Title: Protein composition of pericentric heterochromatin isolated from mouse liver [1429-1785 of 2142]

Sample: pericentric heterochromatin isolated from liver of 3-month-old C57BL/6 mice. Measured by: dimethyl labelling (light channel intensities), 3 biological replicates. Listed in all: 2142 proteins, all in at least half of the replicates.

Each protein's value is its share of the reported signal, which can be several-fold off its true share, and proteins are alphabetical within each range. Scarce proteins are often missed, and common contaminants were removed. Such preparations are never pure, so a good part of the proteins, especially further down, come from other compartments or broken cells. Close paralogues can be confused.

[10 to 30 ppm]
Gene	Name	Known location
2310022A10Rik	Uncharacterized protein C19orf47 homolog	
Bag3	BAG family molecular chaperone regulator 3	nucleus and cytoplasm
Cacul1	CDK2-associated and cullin domain-containing protein 1	
Clec4f	C-type lectin domain family 4 member F	membrane
Cpne2	Copine-2	cytoplasm and nucleus
Ctnna1	Catenin alpha-1	cytoplasm and cytoskeleton
Cxxc5	CXXC-type zinc finger protein 5	nucleus and cytoplasm
Cyp2f2	Cytochrome P450 2F2	endoplasmic reticulum and microsome membrane
Dazap1	DAZ-associated protein 1	cytoplasm and nucleus
Dcaf7	DDB1- and CUL4-associated factor 7	cytoplasm and nucleus
Dhx33	ATP-dependent RNA helicase DHX33	nucleus and nucleolus
Dido1	Death-inducer obliterator 1	cytoplasm and nucleus
Dnmt3a	DNA (cytosine-5)-methyltransferase 3A	nucleus and chromosome
Drap1	Dr1-associated corepressor	nucleus
Edf1	Endothelial differentiation-related factor 1	cytoplasm and nucleus
Eef2	Elongation factor 2	cytoplasm and nucleus
Eif4b	Eukaryotic translation initiation factor 4B	
Fubp1	Far upstream element-binding protein 1	nucleus
Gata4	Transcription factor GATA-4	nucleus
Hmbox1	Homeobox-containing protein 1	nucleus and cytoplasm
Hsd17b2	Estradiol 17-beta-dehydrogenase 2	endoplasmic reticulum
Ing4	Inhibitor of growth protein 4	nucleus
Jade3	Protein Jade-3	
Lonp2	Lon protease homolog 2, peroxisomal	peroxisome
Lsm3	U6 snRNA-associated Sm-like protein LSm3	nucleus
Map4	Microtubule-associated protein 4	cytoplasm and cytoskeleton
Med25	Mediator of RNA polymerase II transcription subunit 25	nucleus
Mepce	7SK snRNA methylphosphate capping enzyme	nucleus
Mmaa	Methylmalonic aciduria type A homolog, mitochondrial	mitochondrion and cytoplasm
Ncln	BOS complex subunit NCLN	endoplasmic reticulum
Ndufa4	Cytochrome c oxidase subunit NDUFA4	mitochondrion
Ndufab1	Acyl carrier protein, mitochondrial	mitochondrion
Nelfa	Negative elongation factor A	nucleus
Nr1h3	Oxysterols receptor LXR-alpha	nucleus and cytoplasm
Nsa2	Ribosome biogenesis protein NSA2 homolog	nucleus and nucleolus
Phf20l1	PHD finger protein 20-like protein 1	nucleus
Plin5	Perilipin-5	lipid droplet and cytoplasm
Rad54l2	Helicase ARIP4	nucleus
Rcc2	Protein RCC2	nucleus and nucleolus
Senp1	Sentrin-specific protease 1	nucleus and cytoplasm
Spout1	28S rRNA (uridine-N(3))-methyltransferase	cytoplasm and cytoskeleton
Stt3b	Dolichyl-diphosphooligosaccharide--protein glycosyltransferase subunit STT3B	endoplasmic reticulum
Suds3	Sin3 histone deacetylase corepressor complex component SDS3	nucleus
Tbcel	Tubulin-specific chaperone cofactor E-like protein	cytoplasm and cytoskeleton
Tfpt	TCF3 fusion partner homolog	nucleus
Thrb	Thyroid hormone receptor beta	nucleus
Tle1/Tle4	Transducin-like enhancer protein 1	nucleus and cytoplasm
Tnpo1	Transportin-1	cytoplasm and nucleus
Ttc36	Tetratricopeptide repeat protein 36	
Uqcrfs1	Cytochrome b-c1 complex subunit Rieske, mitochondrial	mitochondrion
Ywhab	14-3-3 protein beta/alpha	cytoplasm and melanosome
Zbtb7b	Zinc finger and BTB domain-containing protein 7B	nucleus
Zfc3h1	Zinc finger, C3H1-type containing	
Znf574	Zinc finger protein 574	nucleus
Znf687	Zinc finger protein 687	cytoplasm and nucleus
Zscan26	Zinc finger and SCAN domain-containing protein 26	nucleus

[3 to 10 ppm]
Gene name	Name	Known location
Abce1	ATP-binding cassette sub-family E member 1	cytoplasm and mitochondrion
Abcf2	ATP-binding cassette sub-family F member 2	
Acaa1a	3-ketoacyl-CoA thiolase A, peroxisomal	peroxisome
Adap2	Arf-GAP with dual PH domain-containing protein 2	cytoplasm and cell membrane
Adk	Adenosine kinase	nucleus and cytoplasm
Ago2	Protein argonaute-2	cytoplasm and p-body
Ahsa2	Activator of 90 kDa heat shock protein ATPase homolog 2	
Aifm1	Apoptosis-inducing factor 1, mitochondrial	mitochondrion and cytoplasm
Aldh8a1	2-aminomuconic semialdehyde dehydrogenase	cytoplasm
Ambra1	Activating molecule in BECN1-regulated autophagy protein 1	endoplasmic reticulum and cytoplasm
Ammecr1l	AMMECR1-like protein	
Anapc7	Anaphase-promoting complex subunit 7	cytoplasm and cytoskeleton
Anxa6	Annexin A6	cytoplasm and melanosome
Ap1b1	AP-1 complex subunit beta-1	cytoplasmic vesicle and clathrin-coated vesicle membrane
Ap3b1	AP-3 complex subunit beta-1	cytoplasmic vesicle and clathrin-coated vesicle membrane
Apoe	Apolipoprotein E	secreted and extracellular space
Apol9b	Apolipoprotein L 9b	
Arl6ip4	ADP-ribosylation factor-like protein 6-interacting protein 4	nucleus and nucleolus
Asph	Aspartyl/asparaginyl beta-hydroxylase	endoplasmic reticulum and sarcoplasmic reticulum membrane
Atp5f1d	ATP synthase F(1) complex subunit delta, mitochondrial	mitochondrion
Atp5me	ATP synthase F(0) complex subunit e, mitochondrial	mitochondrion
Atxn1	Ataxin-1	cytoplasm and nucleus
Baz2b	Bromodomain adjacent to zinc finger domain protein 2B	nucleus
Bcl7c	B-cell CLL/lymphoma 7 protein family member C	
Bicral	BRD4-interacting chromatin-remodeling complex-associated protein-like	
Bmi1	Polycomb complex protein BMI-1	nucleus and cytoplasm
Brcc3	Lys-63-specific deubiquitinase BRCC36	nucleus and cytoplasm
Brd8	Bromodomain-containing protein 8	nucleus
Bud13	BUD13 homolog	nucleus
Cabin1	Calcineurin-binding protein cabin-1	
Casq2	Calsequestrin-2	sarcoplasmic reticulum lumen
Cbs	Cystathionine beta-synthase	cytoplasm and nucleus
Ccnh	Cyclin-H	nucleus
Ccnl1	Cyclin-L1	nucleus and nucleoplasm
Cct2	T-complex protein 1 subunit beta	cytoplasm
Cct6a	T-complex protein 1 subunit zeta	cytoplasm
Cdk13	Cyclin-dependent kinase 13	nucleus
Cdkn2aip	CDKN2A-interacting protein	nucleus and nucleoplasm
Cdo1	Cysteine dioxygenase type 1	
Cfap58	Cilia- and flagella-associated protein 58	cell projection and cilium
Chd3	Chromodomain helicase DNA binding protein 3	
Chd7	Chromodomain-helicase-DNA-binding protein 7	nucleus
Chd9	Chromodomain-helicase-DNA-binding protein 9	cytoplasm and nucleus
Cisd1	CDGSH iron-sulfur domain-containing protein 1	mitochondrion
Ciz1	CDKN1A interacting zinc finger protein 1	
Ckmt2	Creatine kinase S-type, mitochondrial	mitochondrion
Clp1	Polyribonucleotide 5'-hydroxyl-kinase Clp1	nucleus
Cmss1	Protein CMSS1	
Copa	Coatomer subunit alpha	cytoplasm and Golgi
Cpeb3	Cytoplasmic polyadenylation element-binding protein 3	cytoplasm and nucleus
Cpn1	Carboxypeptidase N catalytic chain	secreted and extracellular space
Csnk1d/Csnk1e	Casein kinase I isoform delta	cytoplasm and nucleus
Cth	Cystathionine gamma-lyase	cytoplasm
Ctnnb1	Catenin beta-1	cytoplasm and nucleus
Cul4a	Cullin-4A	
Cxxc1	CXXC-type zinc finger protein 1	nucleus
Cyp2a5	Cytochrome P450 2A5	endoplasmic reticulum and microsome membrane
Cyp2j5	Cytochrome P450 2J5	endoplasmic reticulum and microsome membrane
Cyp4a12a	Cytochrome P450 4A12A	endoplasmic reticulum and microsome membrane
Cyp7b1	Cytochrome P450 7B1	endoplasmic reticulum and microsome membrane
Dcaf8	DDB1- and CUL4-associated factor 8	nucleus and cytoplasm
Dctn2	Dynactin subunit 2	cytoplasm and cytoskeleton
Ddx10	Probable ATP-dependent RNA helicase DDX10	cytoplasm and nucleus
Ddx49	Probable ATP-dependent RNA helicase DDX49	nucleus and nucleolus
Ddx6	Probable ATP-dependent RNA helicase DDX6	cytoplasm and p-body
Dedd	Death effector domain-containing protein	cytoplasm and nucleus
Dera	Deoxyribose-phosphate aldolase	cytoplasm and cytoplasmic granule
Des	Desmin	cytoplasm and myofibril
Dgkz	Diacylglycerol kinase zeta	nucleus and cytoplasm
Dhx36	ATP-dependent DNA/RNA helicase DHX36	nucleus and cytoplasm
Dnajb11	DnaJ homolog subfamily B member 11	endoplasmic reticulum
Dnttip1	Deoxynucleotidyltransferase terminal-interacting protein 1	nucleus
Dusp3	Dual specificity protein phosphatase 3	nucleus and cytoplasm
Dync2h1	Cytoplasmic dynein 2 heavy chain 1	cytoplasm and cytoskeleton
Echs1	Enoyl-CoA hydratase, mitochondrial	mitochondrion
Eif2s2	Eukaryotic translation initiation factor 2 subunit 2	cytoplasm and cytosol
Eif3f	Eukaryotic translation initiation factor 3 subunit F	cytoplasm
Eif3h	Eukaryotic translation initiation factor 3 subunit H	cytoplasm
Elavl2	ELAV-like protein 2	
Emc8	ER membrane protein complex subunit 8	endoplasmic reticulum
Ep300	Histone acetyltransferase p300	cytoplasm and nucleus
Epc2	Enhancer of polycomb homolog 2	nucleus
Epm2aip1	EPM2A-interacting protein 1	endoplasmic reticulum
Esrrg	Estrogen-related receptor gamma	nucleus
Exosc6	Exosome complex component MTR3	cytoplasm and nucleus
Fads1	Acyl-CoA (8-3)-desaturase	endoplasmic reticulum and mitochondrion
Fah	Fumarylacetoacetase	
Fam50a	Protein FAM50A	nucleus
Fbrs	Probable fibrosin-1	
Fkbp8	Peptidyl-prolyl cis-trans isomerase FKBP8	mitochondrion
Fnbp4	Formin-binding protein 4	
Foxa2	Hepatocyte nuclear factor 3-beta	nucleus and cytoplasm
Foxa3	Hepatocyte nuclear factor 3-gamma	nucleus
Foxp4	Forkhead box protein P4	nucleus
Fra10ac1	Protein FRA10AC1 homolog	nucleus
Fsaf1	40S small subunit processome assembly factor 1	chromosome and nucleus
Gabpb2	GA-binding protein subunit beta-2	nucleus
Gamt	Guanidinoacetate N-methyltransferase	cell projection and microvillus
Gatad1	GATA zinc finger domain-containing protein 1	nucleus
Gemin4	Gem (Nuclear organelle) associated protein 4	
Gmeb1	Glucocorticoid modulatory element-binding protein 1	nucleus and cytoplasm
Gmps	GMP synthase [glutamine-hydrolyzing]	cytoplasm and cytosol
Golga4	Golgin subfamily A member 4	cytoplasm and Golgi
Got1	Aspartate aminotransferase, cytoplasmic	cytoplasm
Grb7	Growth factor receptor-bound protein 7	cytoplasm and cell projection
Gria2	Glutamate receptor 2	cell membrane and postsynaptic cell membrane
Gtf2f2	General transcription factor IIF subunit 2	nucleus
Gzf1	GDNF-inducible zinc finger protein 1	nucleus and cytoplasm
Hadh	Hydroxyacyl-coenzyme A dehydrogenase, mitochondrial	mitochondrion and nucleus
Hbs1l	HBS1-like protein	cytoplasm
Hdac3	Histone deacetylase 3	nucleus and chromosome
Hlf	Hepatic leukemia factor	nucleus
Homer2	Homer protein homolog 2	cytoplasm and cell membrane
Ifi211/Ifi205a	Interferon-activable protein 211	nucleus
Ifi35	Interferon-induced 35 kDa protein homolog	cytoplasm and nucleus
Ighg2b	Immunoglobulin heavy constant gamma 2B	cell membrane and secreted
Ilk	Scaffold protein ILK	cell junction and focal adhesion
Ints15	Integrator complex subunit 15	nucleus and chromosome
Ipo5	Importin-5	cytoplasm and nucleus
Irf2bp1	Interferon regulatory factor 2-binding protein 1	nucleus
Jade1	Protein Jade-1	nucleus and chromosome
Kat5	Histone acetyltransferase KAT5	nucleus and chromosome
Kat8	Histone acetyltransferase KAT8	nucleus and chromosome
Kdm5c	Lysine-specific demethylase 5C	nucleus
Kif2a	Kinesin-like protein KIF2A	cytoplasm and cytoskeleton
Kif3a	Kinesin-like protein KIF3A	cytoplasm and cytoskeleton
Klc4	Kinesin light chain 4	cytoplasm and cytoskeleton
Klf15	Krueppel-like factor 15	nucleus
Klf9	Krueppel-like factor 9	nucleus
Klhl7	Kelch-like protein 7	nucleus and cytoplasm
Kmt2b	Histone-lysine N-methyltransferase 2B	nucleus
L3mbtl2	Lethal(3)malignant brain tumor-like protein 2	nucleus
Lactb	Serine beta-lactamase-like protein LACTB, mitochondrial	mitochondrion
Lemd2	LEM domain-containing protein 2	nucleus and cytoplasm
Lima1	LIM domain and actin-binding protein 1	cytoplasm and cell junction
Llph	Protein LLP homolog	nucleus and nucleolus
Lrrc41	Leucine-rich repeat-containing protein 41	
Lsm6	U6 snRNA-associated Sm-like protein LSm6	cytoplasm and nucleus
Mafb	Transcription factor MafB	nucleus
Mdc1	Mediator of DNA damage checkpoint protein 1	nucleus and chromosome
Med11	Mediator of RNA polymerase II transcription subunit 11	nucleus
Med27	Mediator of RNA polymerase II transcription subunit 27	nucleus
Med28	Mediator of RNA polymerase II transcription subunit 28	nucleus and cytoplasm
Med30	Mediator of RNA polymerase II transcription subunit 30	nucleus
Men1	Menin	nucleus
Mga	MAX gene-associated protein	nucleus
Mif4gd	MIF4G domain-containing protein	cytoplasm and nucleus
Mrgbp	MRG/MORF4L-binding protein	nucleus
Msantd4	Myb/SANT-like DNA-binding domain-containing protein 4	
Msh2	DNA mismatch repair protein Msh2	nucleus and chromosome
Msh6	DNA mismatch repair protein Msh6	nucleus and chromosome
Msl1	Male-specific lethal 1 homolog	nucleus and nucleoplasm
Msl2	E3 ubiquitin-protein ligase MSL2	nucleus and chromosome
Mtarc1	Mitochondrial amidoxime-reducing component 1	mitochondrion and membrane
Mtss1	Protein MTSS 1	cytoplasm and cytoskeleton
Myo1b	Unconventional myosin-Ib	
Myo1c	Unconventional myosin-Ic	cytoplasm and nucleus
Ndufa2	NADH dehydrogenase [ubiquinone] 1 alpha subcomplex subunit 2	mitochondrion
Ndufa6	NADH dehydrogenase [ubiquinone] 1 alpha subcomplex subunit 6	mitochondrion
Ndufv1	NADH dehydrogenase [ubiquinone] flavoprotein 1, mitochondrial	mitochondrion
Nfya	Nuclear transcription factor Y subunit alpha	nucleus
Nfyb	Nuclear transcription factor Y subunit beta	nucleus
Nle1	Notchless protein homolog 1	nucleus and nucleolus
Nmi	N-myc-interactor	cytoplasm and nucleus
Npas2	Neuronal PAS domain-containing protein 2	nucleus
Nr2c1	Nuclear receptor subfamily 2 group C member 1	nucleus and pml body
Nr2f6	Nuclear receptor subfamily 2 group F member 6	nucleus
Nsmce2	E3 SUMO-protein ligase NSE2	nucleus and chromosome
Nsmce4a	Non-structural maintenance of chromosomes element 4	
Nucks1	Nuclear ubiquitous casein and cyclin-dependent kinase substrate 1	nucleus and chromosome
Otud3	OTU domain-containing protein 3	cytoplasm and nucleus
Pah	Phenylalanine-4-hydroxylase	
Parp2	Poly [ADP-ribose] polymerase 2	nucleus and chromosome
Pdcd4	Programmed cell death protein 4	nucleus and cytoplasm
Pdxp	Chronophin	cytoplasm and cytosol
Pef1	Peflin	cytoplasm and endoplasmic reticulum
Pf4	Platelet factor 4	secreted
Pgap1	GPI inositol-deacylase	endoplasmic reticulum
Phc2	Polyhomeotic-like protein 2	nucleus
Phf1	PHD finger protein 1	nucleus and cytoplasm
Pml	Protein PML	nucleus and nucleoplasm
Polr1b	DNA-directed RNA polymerase I subunit RPA2	nucleus and nucleolus
Polr3a	DNA-directed RNA polymerase	
Ppm1d	Protein phosphatase 1D	nucleus and cytoplasm
Ppp1r8	Nuclear inhibitor of protein phosphatase 1	nucleus
Prdx6	Peroxiredoxin-6	cytoplasm and lysosome
Prelp	Prolargin	secreted and extracellular space
Prkra	Interferon-inducible double-stranded RNA-dependent protein kinase activator A	cytoplasm and perinuclear region
Prkrip1	PRKR-interacting protein 1	nucleus and nucleolus
Prorsd1	Prolyl-tRNA synthetase associated domain-containing protein 1	
Prr3	Proline-rich protein 3	
Psma6	Proteasome subunit alpha type-6	cytoplasm and nucleus
Psmc5	26S proteasome regulatory subunit 8	cytoplasm and nucleus
Psmd7	26S proteasome non-ATPase regulatory subunit 7	
Pum1	Pumilio homolog 1	cytoplasm and p-body
Pum2	Pumilio homolog 2	cytoplasm and cytoplasmic granule
Pwp1	Periodic tryptophan protein 1 homolog	nucleus and nucleolus
Pxk	PX domain-containing protein kinase-like protein	cytoplasm and cell membrane
Q8K2W9	Uncharacterized protein C14orf93 homolog	secreted
Q91V76	Ester hydrolase C11orf54 homolog	nucleus and cytoplasm
Q922M7	Ashwin	nucleus
Qdpr	Dihydropteridine reductase	
Rab5c	Ras-related protein Rab-5C	cell membrane and early endosome membrane
Rad50	DNA repair protein RAD50	nucleus and chromosome
Rbl2	Retinoblastoma-like protein 2	nucleus
Rbm4b	RNA-binding protein 4B	nucleus and nucleolus
Rbms1	RNA-binding motif, single-stranded-interacting protein 1	nucleus
Rbpms	RNA-binding protein with multiple splicing	nucleus and cytoplasm
Reep3	Receptor expression-enhancing protein 3	endoplasmic reticulum
Rfc3	Replication factor C subunit 3	nucleus
Rfx1	MHC class II regulatory factor RFX1	nucleus
Rif1	Telomere-associated protein RIF1	nucleus and chromosome
Rnf20	E3 ubiquitin-protein ligase BRE1A	nucleus
Rnf216	E3 ubiquitin-protein ligase RNF216	cytoplasm and cytoplasmic vesicle
Rnf6	E3 ubiquitin-protein ligase RNF6	nucleus and cytoplasm
Rpa1	Replication protein A 70 kDa DNA-binding subunit	nucleus and pml body
Rpa3	Replication protein A 14 kDa subunit	nucleus
Rpf1	Ribosome production factor 1	nucleus and nucleolus
Rpp25l	Ribonuclease P protein subunit p25-like protein	nucleus
Rpp38	Ribonuclease P protein subunit p38	nucleus and nucleolus
Rrp1	Ribosomal RNA processing protein 1 homolog A	nucleus and nucleolus
Rsl24d1	Probable ribosome biogenesis protein RLP24	nucleus and nucleolus
RtcA	RNA 3'-terminal phosphate cyclase	nucleus and nucleoplasm
Rtf2	Replication termination factor 2	chromosome
Sall1	Sal-like protein 1	nucleus
Sbno2	Protein strawberry notch homolog 2	
Scd1/Scd3/Scd2	Acyl-CoA desaturase 1	endoplasmic reticulum and microsome membrane
Sdha	Succinate dehydrogenase [ubiquinone] flavoprotein subunit, mitochondrial	mitochondrion
Sec11a	Signal peptidase complex catalytic subunit SEC11A	endoplasmic reticulum
Sec22b	Vesicle-trafficking protein SEC22b	endoplasmic reticulum and Golgi
Selenoh	Selenoprotein H	
Sephs1	Selenide, water dikinase 1	cell membrane and nucleus
Septin2	Septin-2	cytoplasm and cytoskeleton
Septin7	Septin-7	cytoplasm and chromosome
Shoc2	Leucine-rich repeat protein SHOC-2	cytoplasm and nucleus
Sin3b	Paired amphipathic helix protein Sin3b	nucleus
Slc4a1ap	Solute carrier family 4 (anion exchanger), member 1, adaptor protein	
Slx9	Ribosome biogenesis protein SLX9 homolog	nucleus and nucleolus
Smn1	Survival motor neuron protein	nucleus and gem
Snrnp35	U11/U12 small nuclear ribonucleoprotein 35 kDa protein	nucleus
Snx15	Sorting nexin-15	cytoplasm and membrane
Snx9	Sorting nexin-9	cytoplasmic vesicle membrane and cell membrane
Sp100	Nuclear autoantigen Sp-100	nucleus and pml body
Sp110	Sp110 nuclear body protein	nucleus
Sptbn1	Spectrin beta chain, non-erythrocytic 1	cytoplasm and cytoskeleton
Srebf1	Sterol regulatory element-binding protein 1	endoplasmic reticulum and Golgi
Srfbp1	Serum response factor-binding protein 1	cytoplasm and perinuclear region
Srp9	Signal recognition particle 9 kDa protein	cytoplasm
Stard4	StAR-related lipid transfer protein 4	
Stat5a	Signal transducer and activator of transcription 5A	cytoplasm and nucleus
Stau1	Double-stranded RNA-binding protein Staufen homolog 1	cytoplasm and rough endoplasmic reticulum
Surf4	Surfeit locus protein 4	endoplasmic reticulum and Golgi
Syne2	Nesprin-2	nucleus and sarcoplasmic reticulum membrane
Taf11	Transcription initiation factor TFIID subunit 11	nucleus
Taf3	Transcription initiation factor TFIID subunit 3	nucleus
Tapbp	Tapasin	endoplasmic reticulum
Tasor2	Protein TASOR 2	
Tat	Tyrosine aminotransferase	
Tcf7l2	Transcription factor 7-like 2	nucleus and pml body
Tef	Thyrotroph embryonic factor	nucleus
Tfeb	Transcription factor EB	nucleus and cytoplasm
Tle5	TLE family member 5	nucleus
Tmco1	Calcium load-activated calcium channel	endoplasmic reticulum and Golgi
Tmed7	Transmembrane emp24 domain-containing protein 7	
Tmem43	Transmembrane protein 43	endoplasmic reticulum and nucleus
Tpi1	Triosephosphate isomerase	cytoplasm
Tram1	Translocating chain-associated membrane protein 1	endoplasmic reticulum
Trim33	E3 ubiquitin-protein ligase TRIM33	nucleus
Tsen34	tRNA-splicing endonuclease subunit Sen34	nucleus and nucleolus
Ubn1	Ubinuclein-1	nucleus and nucleoplasm
Ufl1	E3 UFM1-protein ligase 1	endoplasmic reticulum and cytoplasm
Ugt1a6b	UDP-glucuronosyltransferase	
Upb1	Beta-ureidopropionase	cytoplasm
Urb2	URB2 ribosome biogenesis 2 homolog (S. cerevisiae)	
Usp34	Ubiquitin carboxyl-terminal hydrolase 34	
Usp48	Ubiquitin carboxyl-terminal hydrolase 48	cytoplasm and nucleus
Usp7	Ubiquitin carboxyl-terminal hydrolase 7	nucleus and cytoplasm
Utp14b	UTP14B small subunit processome component	
Vcpip1	Deubiquitinating protein VCPIP1	nucleus and cytoplasm
Vtn	Vitronectin	secreted and extracellular space
Wac	WW domain-containing adapter protein with coiled-coil	nucleus
Wdr55	WD repeat-containing protein 55	nucleus and nucleolus
Wdr83	WD repeat domain-containing protein 83	cytoplasm and lysosome
Wdr89	WD repeat-containing protein 89	
Wrap53	Telomerase Cajal body protein 1	nucleus and cajal body
Xiap	E3 ubiquitin-protein ligase XIAP	cytoplasm and nucleus
Xpo5	Exportin-5	nucleus and cytoplasm
Xpo7	Exportin-7	cytoplasm and nucleus
Xrn1	5'-3' exoribonuclease 1	cytoplasm
Zbtb11	Zinc finger and BTB domain-containing protein 11	nucleus and nucleolus
Zbtb17	Zinc finger and BTB domain-containing protein 17	nucleus
Zbtb33	Transcriptional regulator Kaiso	nucleus
Zc3h13	Zinc finger CCCH domain-containing protein 13	nucleus and nucleoplasm
Zc3hc1	Zinc finger C3HC-type protein 1	nucleus
Zcrb1	Zinc finger CCHC-type and RNA-binding motif-containing protein 1	nucleus and nucleoplasm
Zfp266	Zinc finger protein 266	
Zkscan1	Zinc finger protein with KRAB and SCAN domains 1	nucleus
Znf131	Zinc finger protein 131	nucleus
Znf280c	Zinc finger protein 280C	nucleus
Znf830	Zinc finger protein 830	nucleus and chromosome
Zrsr2-ps1	U2 small nuclear ribonucleoprotein auxiliary factor 35 kDa subunit-related protein 2-like	nucleus